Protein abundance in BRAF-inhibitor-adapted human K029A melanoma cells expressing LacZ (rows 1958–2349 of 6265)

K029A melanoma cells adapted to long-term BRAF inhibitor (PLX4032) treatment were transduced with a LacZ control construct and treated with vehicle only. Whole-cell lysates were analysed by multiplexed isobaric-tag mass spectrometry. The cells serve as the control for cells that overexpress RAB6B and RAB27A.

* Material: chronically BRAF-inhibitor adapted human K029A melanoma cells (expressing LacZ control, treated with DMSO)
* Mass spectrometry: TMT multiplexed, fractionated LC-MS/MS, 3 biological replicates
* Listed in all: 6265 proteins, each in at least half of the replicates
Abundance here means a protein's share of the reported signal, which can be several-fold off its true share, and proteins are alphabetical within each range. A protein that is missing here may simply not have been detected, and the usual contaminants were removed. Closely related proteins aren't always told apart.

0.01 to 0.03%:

| symbol | description |
| --- | --- |
| AACS | Acetoacetyl-CoA synthetase |
| ABCC4 | ATP-binding cassette sub-family C member 4 |
| ABCD3 | ATP-binding cassette sub-family D member 3 |
| ACAD9 | Complex I assembly factor ACAD9, mitochondrial |
| ACADM | Acyl-Coenzyme A dehydrogenase, C-4 to C-12 straight chain, isoform CRA_a |
| ACBD3 | Golgi resident protein GCP60 |
| ACSL4 | Long-chain-fatty-acid--CoA ligase 4 |
| AGPS | Alkyldihydroxyacetonephosphate synthase, peroxisomal |
| AHSA1 | Activator of 90 kDa heat shock protein ATPase homolog 1 |
| AKAP8 | A-kinase anchor protein 8 |
| AKAP8L | A-kinase anchor protein 8-like |
| ALYREF | THO complex subunit 4 |
| ANP32A | Acidic leucine-rich nuclear phosphoprotein 32 family member A |
| AP2A2 | AP-2 complex subunit alpha-2 |
| ARHGEF7 | Rho guanine nucleotide exchange factor 7 |
| ARIH1 | E3 ubiquitin-protein ligase ARIH1 |
| ARK2N | Protein ARK2N |
| ARL6IP4 | ADP-ribosylation factor-like protein 6-interacting protein 4 |
| ARPC1B | Actin-related protein 2/3 complex subunit 1B |
| ATAD2 | ATPase family AAA domain-containing protein 2 |
| ATG5 | Autophagy protein 5 |
| ATL3 | Atlastin-3 |
| ATM | Serine-protein kinase ATM |
| ATP2C1 | Calcium-transporting ATPase type 2C member 1 |
| ATP5F1C | ATP synthase F(1) complex subunit gamma, mitochondrial |
| ATP5MF-PTCD1 | ATP5MF-PTCD1 readthrough |
| ATP6V1B2 | V-type proton ATPase subunit B, brain isoform |
| AURKB | Aurora kinase B |
| AXL | Tyrosine-protein kinase receptor UFO |
| B2M | Beta-2-microglobulin |
| BAG5 | BAG family molecular chaperone regulator 5 |
| BAG6 | Large proline-rich protein BAG6 |
| BCL2L13 | Bcl-2-like protein 13 |
| BICD2 | Protein bicaudal D homolog 2 |
| BIVM-ERCC5 | BIVM-ERCC5 readthrough |
| BOD1 | Biorientation of chromosomes in cell division protein 1 |
| BRAF | Serine/threonine-protein kinase B-raf |
| C12orf43 | Chromosome 12 open reading frame 43 |
| C2orf49 | Ashwin |
| CALU | Calumenin |
| CAPS | Calcyphosin |
| CAPZA2 | F-actin-capping protein subunit alpha-2 |
| CARS2 | Probable cysteine--tRNA ligase, mitochondrial |
| CCDC50 | Coiled-coil domain-containing protein 50 |
| CCNB2 | G2/mitotic-specific cyclin-B2 |
| CD81 | Tetraspanin |
| CDC20 | Cell division cycle protein 20 homolog |
| CDK12 | Cyclin-dependent kinase 12 |
| CDK5 | Cyclin-dependent kinase 5 |
| CDK5RAP3 | CDK5 regulatory subunit-associated protein 3 |
| CEP350 | Centrosome-associated protein 350 |
| CHAF1B | Chromatin assembly factor 1 subunit B |
| CHD3 | Chromodomain-helicase-DNA-binding protein 3 |
| CHD9 | Chromodomain-helicase-DNA-binding protein 9 |
| CHMP7 | Charged multivesicular body protein 7 |
| CNPY3 | Protein canopy homolog 3 |
| CNTNAP1 | Contactin-associated protein 1 |
| COA7 | Cytochrome c oxidase assembly factor 7 |
| COL6A3 | Collagen alpha-3(VI) chain |
| COMMD10 | COMM domain-containing protein 10 |
| CPSF4 | Cleavage and polyadenylation specificity factor subunit 4 |
| CPT2 | Carnitine O-palmitoyltransferase 2, mitochondrial |
| CRYBG1 | Beta/gamma crystallin domain-containing protein 1 |
| CSK | Tyrosine-protein kinase CSK |
| CSTF2T | Cleavage stimulation factor subunit 2 tau variant |
| CYP20A1 | Cytochrome P450 20A1 |
| DDB2 | DNA damage-binding protein 2 |
| DDOST | Dolichyl-diphosphooligosaccharide--protein glycosyltransferase 48 kDa subunit |
| DDX31 | ATP-dependent DNA helicase DDX31 |
| DDX49 | Probable ATP-dependent RNA helicase DDX49 |
| DDX51 | ATP-dependent RNA helicase DDX51 |
| DENND4C | DENN domain-containing protein 4C |
| DERA | Deoxyribose-phosphate aldolase |
| DGKA | Diacylglycerol kinase alpha |
| DHPS | Deoxyhypusine synthase |
| DHX33 | ATP-dependent RNA helicase DHX33 |
| DHX57 | Putative ATP-dependent RNA helicase DHX57 |
| DIS3L2 | DIS3-like exonuclease 2 |
| DNAJA3 | DnaJ homolog subfamily A member 3, mitochondrial |
| DSP | Desmoplakin |
| DUT | Deoxyuridine 5'-triphosphate nucleotidohydrolase, mitochondrial |
| E2F4 | Transcription factor E2F4 |
| ECD | Protein ecdysoneless homolog |
| ECE1 | Endothelin-converting enzyme 1 |
| ECH1 | Delta(3,5)-Delta(2,4)-dienoyl-CoA isomerase, mitochondrial |
| EDF1 | Endothelial differentiation-related factor 1 |
| EGLN1 | Egl nine homolog 1 |
| EHBP1L1 | EH domain-binding protein 1-like protein 1 |
| EIF2B1 | Translation initiation factor eIF2B subunit alpha |
| EIF2B4 | Translation initiation factor eIF2B subunit delta |
| EIF3K | Eukaryotic translation initiation factor 3 subunit K |
| ELAVL1 | ELAV-like protein 1 |
| EPB41 | Protein 4.1 |
| EPPK1 | Epiplakin |
| ERAL1 | GTPase Era, mitochondrial |
| ERLEC1 | Endoplasmic reticulum lectin 1 |
| ERLIN1 | Erlin-1 |
| EXOSC2 | Exosome complex component RRP4 |
| FAM208B | Protein FAM208B |
| FAR1 | Fatty acyl-CoA reductase 1 |
| FAT1 | Protocadherin Fat 1 |
| FDXR | NADPH:adrenodoxin oxidoreductase, mitochondrial |
| FIBP | Acidic fibroblast growth factor intracellular-binding protein |
| FKBP10 | Peptidyl-prolyl cis-trans isomerase FKBP10 |
| FKBP5 | Peptidyl-prolyl cis-trans isomerase FKBP5 |
| FLOT2 | Flotillin-2 |
| FMR1 | Fragile X messenger ribonucleoprotein 1 |
| FNDC3B | Fibronectin type III domain-containing protein 3B |
| FOSL1 | Fos-related antigen 1 |
| FOXK2 | Forkhead box protein K2 |
| FUCA1 | Tissue alpha-L-fucosidase |
| G3BP2 | Ras GTPase-activating protein-binding protein 2 |
| GABARAP | Gamma-aminobutyric acid receptor-associated protein |
| GAK | Cyclin-G-associated kinase |
| GBE1 | 1,4-alpha-glucan-branching enzyme |
| GCLM | Glutamate--cysteine ligase regulatory subunit |
| GFPT2 | Glutamine--fructose-6-phosphate aminotransferase [isomerizing] 2 |
| GFUS | GDP-L-fucose synthase |
| GGA2 | ADP-ribosylation factor-binding protein GGA2 |
| GGH | Gamma-glutamyl hydrolase |
| GHITM | Growth hormone-inducible transmembrane protein |
| GINS3 | DNA replication complex GINS protein PSF3 |
| GNB2 | Guanine nucleotide-binding protein G(I)/G(S)/G(T) subunit beta-2 |
| GNB4 | Guanine nucleotide-binding protein subunit beta-4 |
| GNL2 | Nucleolar GTP-binding protein 2 |
| GNL3L | Guanine nucleotide-binding protein-like 3-like protein |
| GOT1 | Aspartate aminotransferase, cytoplasmic |
| GPNMB | Transmembrane glycoprotein NMB |
| GRHPR | Glyoxylate reductase/hydroxypyruvate reductase |
| GSK3B | Glycogen synthase kinase-3 beta |
| GTF2F2 | General transcription factor IIF subunit 2 |
| HACD3 | Very-long-chain (3R)-3-hydroxyacyl-CoA dehydratase |
| hCG_1984214 | HCG1984214, isoform CRA_a |
| HELLS | Helicase, lymphoid-specific, isoform CRA_b |
| HERC1 | Probable E3 ubiquitin-protein ligase HERC1 |
| HLA-C | HLA class I histocompatibility antigen, C alpha chain |
| HLA-DRB1 | HLA class II histocompatibility antigen, DRB1 beta chain |
| HMGCS1 | Hydroxymethylglutaryl-CoA synthase, cytoplasmic |
| HMGN3 | High mobility group nucleosome-binding domain-containing protein 3 |
| HNRNPA0 | Heterogeneous nuclear ribonucleoprotein A0 |
| HPCAL1 | Hippocalcin-like protein 1 |
| HSPBP1 | Hsp70-binding protein 1 |
| IFT20 | Intraflagellar transport protein 20 homolog |
| ILVBL | 2-hydroxyacyl-CoA lyase 2 |
| INTS1 | Integrator complex subunit 1 |
| INTS3 | Integrator complex subunit 3 |
| INTS4 | Integrator complex subunit 4 |
| IPO4 | Importin-4 |
| IRAK1 | Interleukin-1 receptor-associated kinase 1 |
| IREB2 | Iron-responsive element-binding protein 2 |
| IRF2 | Interferon regulatory factor 2 |
| ITM2B | Integral membrane protein 2B |
| KATNB1 | Katanin p80 WD40 repeat-containing subunit B1 |
| KHDRBS1 | KH domain-containing, RNA-binding, signal transduction-associated protein 1 |
| KIAA1143 | Uncharacterized protein KIAA1143 |
| KIF1BP | KIF1-binding protein |
| KIF22 | Kinesin-like protein KIF22 |
| KLHDC4 | Kelch domain-containing protein 4 |
| KRI1 | Protein KRI1 homolog |
| KTI12 | Protein KTI12 homolog |
| KYAT3 | Kynurenine--oxoglutarate transaminase 3 |
| LCOR | Ligand-dependent corepressor |
| LGALS3BP | Galectin-3-binding protein |
| LRRC47 | Leucine-rich repeat-containing protein 47 |
| LRRC8A | Volume-regulated anion channel subunit LRRC8A |
| LSM2 | U6 snRNA-associated Sm-like protein LSm2 |
| LZTS2 | Leucine zipper putative tumor suppressor 2 |
| MAGED2 | Melanoma-associated antigen D2 |
| MAN2B1 | Lysosomal alpha-mannosidase |
| MAP2K2 | Dual specificity mitogen-activated protein kinase kinase 2 |
| MAP2K4 | Dual specificity mitogen-activated protein kinase kinase 4 |
| MAP3K7 | Mitogen-activated protein kinase kinase kinase 7 |
| MAP7D3 | MAP7 domain-containing protein 3 |
| MAPK1IP1L | MAPK-interacting and spindle-stabilizing protein-like |
| MAPRE2 | Microtubule-associated protein RP/EB family member 2 |
| MBD4 | Methyl-CpG-binding domain protein 4 |
| MECP2 | Methyl-CpG-binding protein 2 |
| MED24 | Mediator of RNA polymerase II transcription subunit 24 |
| MED27 | Mediator of RNA polymerase II transcription subunit 27 |
| MELTF | Melanotransferrin |
| MGA | MAX gene-associated protein |
| MICAL3 | [F-actin]-monooxygenase MICAL3 |
| MID1 | E3 ubiquitin-protein ligase Midline-1 |
| MKLN1 | Muskelin |
| MOCOS | Molybdenum cofactor sulfurase |
| MORC3 | MORC family CW-type zinc finger protein 3 |
| MRI1 | Methylthioribose-1-phosphate isomerase |
| MRM3 | rRNA methyltransferase 3, mitochondrial |
| MRPL24 | Large ribosomal subunit protein uL24m |
| MRPL37 | Large ribosomal subunit protein mL37 |
| MRPL51 | Large ribosomal subunit protein mL51 |
| MRPS6 | Small ribosomal subunit protein bS6m |
| MTR | Methionine synthase |
| MTRR | Methionine synthase reductase |
| MVB12A | Multivesicular body subunit 12A |
| MXRA7 | Matrix-remodeling-associated protein 7 |
| MYG1 | MYG1 exonuclease |
| MYL12A | Myosin regulatory light chain 12A |
| NAE1 | NEDD8-activating enzyme E1 regulatory subunit |
| NAXE | NAD(P)H-hydrate epimerase |
| NCAPG2 | Condensin-2 complex subunit G2 |
| NCBP2 | Nuclear cap-binding protein subunit 2 |
| NDUFA11 | NADH dehydrogenase [ubiquinone] 1 alpha subcomplex subunit 11 |
| NDUFAF2 | NADH dehydrogenase [ubiquinone] 1 alpha subcomplex assembly factor 2 |
| NDUFAF7 | Protein arginine methyltransferase NDUFAF7, mitochondrial |
| NEDD8-MDP1 | NEDD8-MDP1 readthrough |
| NEPRO | Nucleolus and neural progenitor protein |
| NFU1 | NFU1 iron-sulfur cluster scaffold homolog, mitochondrial |
| NIPSNAP2 | Protein NipSnap homolog 2 |
| NKAP | NF-kappa-B-activating protein |
| NOB1 | RNA-binding protein NOB1 |
| NOL10 | Nucleolar protein 10 |
| NR3C1 | Glucocorticoid receptor |
| NSD1 | Histone-lysine N-methyltransferase, H3 lysine-36 specific |
| NT5C3A | Cytosolic 5'-nucleotidase 3A |
| NUBP1 | Cytosolic Fe-S cluster assembly factor NUBP1 |
| NUDT2 | Bis(5'-nucleosyl)-tetraphosphatase [asymmetrical] |
| NUF2 | Kinetochore protein Nuf2 |
| NUP107 | Nuclear pore complex protein Nup107 |
| NUP88 | Nuclear pore complex protein Nup88 |
| NVL | Nuclear valosin-containing protein-like |
| OBI1 | ORC ubiquitin ligase 1 |
| ODR4 | Protein odr-4 homolog |
| OSBPL2 | Oxysterol-binding protein-related protein 2 |
| OTUD7B | OTU domain-containing protein 7B |
| P3H1 | Prolyl 3-hydroxylase 1 |
| PAGE5 | P antigen family member 5 |
| PANK2 | Pantothenate kinase 2, mitochondrial |
| PARP4 | Protein mono-ADP-ribosyltransferase PARP4 |
| PARVA | Alpha-parvin |
| PAXBP1 | PAX3- and PAX7-binding protein 1 |
| PCK2 | Phosphoenolpyruvate carboxykinase [GTP], mitochondrial |
| PCYT1A | Choline-phosphate cytidylyltransferase A |
| PDAP1 | 28 kDa heat- and acid-stable phosphoprotein |
| PDLIM7 | PDZ and LIM domain protein 7 |
| PDXDC1 | Pyridoxal-dependent decarboxylase domain-containing protein 1 |
| PEX14 | Peroxisomal membrane protein PEX14 |
| PFDN1 | Prefoldin subunit 1 |
| PFDN5 | Prefoldin subunit 5 |
| PHF5A | PHD finger-like domain-containing protein 5A |
| PHF6 | PHD finger protein 6 |
| PI4KA | Phosphatidylinositol 4-kinase alpha |
| PICALM | Phosphatidylinositol-binding clathrin assembly protein |
| PIP4K2C | Phosphatidylinositol 5-phosphate 4-kinase type-2 gamma |
| POLR1E | DNA-directed RNA polymerase I subunit RPA49 |
| POLR2B | DNA-directed RNA polymerase II subunit RPB2 |
| POLR2C | DNA-directed RNA polymerase II subunit RPB3 |
| POLR2E | DNA-directed RNA polymerases I, II, and III subunit RPABC1 |
| POM121 | Nuclear envelope pore membrane protein POM 121 |
| PPIP5K2 | Inositol hexakisphosphate and diphosphoinositol-pentakisphosphate kinase |
| PPM1A | Protein phosphatase 1A |
| PPP2CA | Serine/threonine-protein phosphatase 2A catalytic subunit alpha isoform |
| PPP2R1B | Serine/threonine-protein phosphatase 2A 65 kDa regulatory subunit A beta isoform |
| PPP6C | Serine/threonine-protein phosphatase 6 catalytic subunit |
| PPT1 | Palmitoyl-protein thioesterase 1 |
| PRDX2 | Peroxiredoxin-2 |
| PRPS2 | Ribose-phosphate pyrophosphokinase 2 |
| PRR12 | Proline-rich protein 12 |
| PRRC1 | Protein PRRC1 |
| PSMD10 | 26S proteasome non-ATPase regulatory subunit 10 |
| PSMD13 | 26S proteasome non-ATPase regulatory subunit 13 |
| PSME1 | Proteasome activator complex subunit 1 |
| PUM2 | Pumilio homolog 2 |
| QDPR | Dihydropteridine reductase |
| RAB2A | Ras-related protein Rab-2A |
| RABEP1 | Rab GTPase-binding effector protein 1 |
| RABGGTA | Geranylgeranyl transferase type-2 subunit alpha |
| RAD23A | UV excision repair protein RAD23 homolog A |
| RAE1 | mRNA export factor RAE1 |
| RAI1 | Retinoic acid-induced protein 1 |
| RALY | RNA-binding protein Raly |
| RAP1GDS1 | Rap1 GTPase-GDP dissociation stimulator 1 |
| RASSF8 | Ras association domain-containing protein 8 |
| RAVER1 | Ribonucleoprotein PTB-binding 1 |
| RCOR1 | REST corepressor 1 |
| RECQL5 | ATP-dependent DNA helicase Q5 |
| RELA | Transcription factor p65 |
| RFC3 | Replication factor C subunit 3 |
| RFC4 | Replication factor C subunit 4 |
| RFC5 | Replication factor C subunit 5 |
| RIMOC1 | RAB7A-interacting MON1-CCZ1 complex subunit 1 |
| RIPK1 | Receptor-interacting serine/threonine-protein kinase 1 |
| RLIG1 | RNA ligase 1 |
| RO60 | RNA-binding protein RO60 |
| RPL17-C18orf32 | Protein RPL17-C18orf32 |
| RPL28 | 60S ribosomal protein L28 |
| RPL34 | Large ribosomal subunit protein eL34 |
| RPS12 | Small ribosomal subunit protein eS12 |
| RPS21 | Small ribosomal subunit protein eS21 |
| RPS24 | Small ribosomal subunit protein eS24 |
| RRP1 | Ribosomal RNA processing protein 1 homolog A |
| RRP9 | U3 small nucleolar RNA-interacting protein 2 |
| RSF1 | Remodeling and spacing factor 1 |
| RSRC2 | Arginine/serine-rich coiled-coil protein 2 |
| RYBP | RING1 and YY1-binding protein |
| SALL1 | Sal-like protein 1 |
| SAP18 | Histone deacetylase complex subunit SAP18 |
| SAP30BP | SAP30-binding protein |
| SARS2 | Serine--tRNA ligase, mitochondrial |
| SCAMP1 | Secretory carrier-associated membrane protein 1 |
| SCAMP3 | Secretory carrier-associated membrane protein 3 |
| SDCBP | Syntenin-1 |
| SDHA | Succinate dehydrogenase [ubiquinone] flavoprotein subunit, mitochondrial |
| SEC22B | Vesicle-trafficking protein SEC22b |
| SEC23A | Protein transport protein Sec23A |
| SEC61A1 | cDNA FLJ59739, highly similar to Protein transport protein Sec61 subunit alpha isoform 1 |
| SEPTIN6 | Septin-6 |
| SETD2 | Histone-lysine N-methyltransferase SETD2 |
| SGTA | Small glutamine-rich tetratricopeptide repeat-containing protein alpha |
| SH3BGRL | Adapter SH3BGRL |
| SHC1 | SHC-transforming protein 1 |
| SHTN1 | Shootin-1 |
| SIN3A | Paired amphipathic helix protein Sin3a |
| SLC1A4 | Neutral amino acid transporter A |
| SLC25A11 | Mitochondrial 2-oxoglutarate/malate carrier protein |
| SLC25A5 | ADP/ATP translocase 2 |
| SLC35B2 | Adenosine 3'-phospho 5'-phosphosulfate transporter 1 |
| SLC4A2 | Anion exchange protein 2 |
| SMG8 | Nonsense-mediated mRNA decay factor SMG8 |
| SNRPC | U1 small nuclear ribonucleoprotein C |
| SNX27 | Sorting nexin-27 |
| SPAG1 | Sperm-associated antigen 1 |
| SPATS2 | Spermatogenesis-associated serine-rich protein 2 |
| SPATS2L | SPATS2-like protein |
| SPDL1 | Protein Spindly |
| SPIN1 | Spindlin-1 |
| SPINDOC | Spindlin interactor and repressor of chromatin-binding protein |
| SPR | Sepiapterin reductase |
| SPTBN2 | Spectrin beta chain, non-erythrocytic 2 |
| SRCAP | Helicase SRCAP |
| SRP68 | Signal recognition particle subunit SRP68 |
| SRPK1 | SRSF protein kinase 1 |
| SRRM1 | Serine/arginine repetitive matrix protein 1 |
| SRXN1 | Sulfiredoxin-1 |
| STMN1 | Stathmin |
| STRBP | Spermatid perinuclear RNA-binding protein |
| STRIP1 | Striatin-interacting protein 1 |
| STXBP1 | Syntaxin-binding protein 1 |
| SUZ12 | Polycomb protein SUZ12 |
| SYAP1 | Synapse-associated protein 1 |
| SYNE2 | Nesprin-2 |
| SZRD1 | SUZ RNA-binding domain-containing |
| TACC2 | Transforming acidic coiled-coil-containing protein 2 |
| TAF6 | Transcription initiation factor TFIID subunit 6 |
| TAOK1 | Serine/threonine-protein kinase TAO1 |
| TAX1BP1 | Tax1-binding protein 1 |
| TBC1D9B | TBC1 domain family member 9B |
| TBL1XR1 | F-box-like/WD repeat-containing protein TBL1XR1 |
| TELO2 | Telomere length regulation protein TEL2 homolog |
| TFG | Protein TFG |
| THNSL1 | Threonine synthase-like 1 |
| TMEM209 | Transmembrane protein 209 |
| TMTC3 | Protein O-mannosyl-transferase TMTC3 |
| TNPO2 | Transportin-2 |
| TNRC6B | Trinucleotide repeat-containing gene 6B protein |
| TOE1 | Target of EGR1 protein 1 |
| TOPBP1 | DNA topoisomerase 2-binding protein 1 |
| TP53BP2 | Apoptosis-stimulating of p53 protein 2 |
| TPT1 | Translationally-controlled tumor protein |
| TRAPPC12 | Trafficking protein particle complex subunit 12 |
| TRMT6 | tRNA (adenine(58)-N(1))-methyltransferase non-catalytic subunit TRM6 |
| TSC22D4 | TSC22 domain family protein 4 |
| TSNAX | Translin-associated protein X |
| TTC4 | Tetratricopeptide repeat protein 4 |
| TXNRD1 | Thioredoxin reductase 1, cytoplasmic |
| UBAC2 | Ubiquitin-associated domain-containing protein 2 |
| UBE2Z | Ubiquitin-conjugating enzyme E2 Z |
| UBE3A | Ubiquitin-protein ligase E3A |
| UCHL5 | Ubiquitin carboxyl-terminal hydrolase |
| UQCRC1 | Cytochrome b-c1 complex subunit 1, mitochondrial |
| USP11 | Ubiquitin carboxyl-terminal hydrolase 11 |
| USP19 | Ubiquitin carboxyl-terminal hydrolase 19 |
| UTP11 | Probable U3 small nucleolar RNA-associated protein 11 |
| UTP25 | U3 small nucleolar RNA-associated protein 25 homolog |
| UTP4 | U3 small nucleolar RNA-associated protein 4 homolog |
| VPS33A | Vacuolar protein sorting-associated protein 33A |
| VPS4B | Vacuolar protein sorting-associated protein 4B |
| WASHC4 | WASH complex subunit 4 |
| WDHD1 | WD repeat and HMG-box DNA-binding protein 1 |
| WDR44 | WD repeat-containing protein 44 |
| WDR48 | WD repeat-containing protein 48 |
| WDR6 | WD repeat-containing protein 6 |
| WTAP | Pre-mRNA-splicing regulator WTAP |
| XPO4 | Exportin-4 |
| XPO6 | Exportin-6 |
| YEATS2 | YEATS domain-containing protein 2 |
| YIPF3 | Protein YIPF3 |
| YJU2 | Splicing factor YJU2 |
| ZDHHC5 | Palmitoyltransferase ZDHHC5 |
| ZNRD2 | Protein ZNRD2 |
| ZW10 | Centromere/kinetochore protein zw10 homolog |
| ZZZ3 | ZZ-type zinc finger-containing protein 3 |